**PCOLCE Procollagen C-endopeptidase enhancer in Canis lupus [E2RC23]**

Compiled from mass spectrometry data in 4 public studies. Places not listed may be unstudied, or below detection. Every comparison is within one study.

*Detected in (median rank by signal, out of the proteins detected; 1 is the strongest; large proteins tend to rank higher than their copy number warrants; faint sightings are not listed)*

- cerebrospinal fluid; #34 of 1000 (1 study)
- bone; #43 of 110 (1 study)
- mammary tumor; #740 of 2000 (1 study)

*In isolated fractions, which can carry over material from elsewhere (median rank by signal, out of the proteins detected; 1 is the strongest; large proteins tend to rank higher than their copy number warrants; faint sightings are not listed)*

- cerebrospinal fluid, extracellular vesicles; #9 of 1300 (1 study)
- cerebrospinal fluid, SEC fraction 4; #9 of 1100 (1 study)
- cerebrospinal fluid, SEC fraction 5; #28 of 1200 (1 study)
- cerebrospinal fluid, depleted of abundant proteins; #44 of 1100 (1 study)
- adipose-derived mesenchymal stem cells, culture medium; #160 of 770 (1 study)

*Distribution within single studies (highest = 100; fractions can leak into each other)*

- fractions of cerebrospinal fluid: SEC fraction 4 100, extracellular vesicles 76, whole 28, SEC fraction 5 27, down to depleted of abundant proteins 20

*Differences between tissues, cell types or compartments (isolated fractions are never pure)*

- pooled cerebrospinal fluid from dogs | SEC fraction 3 (EV-enriched) vs intact CSF | 2.6x higher (n=3)
- pooled cerebrospinal fluid from dogs | SEC fraction 3 vs SEC fraction 5 | 2.1x higher (n=3)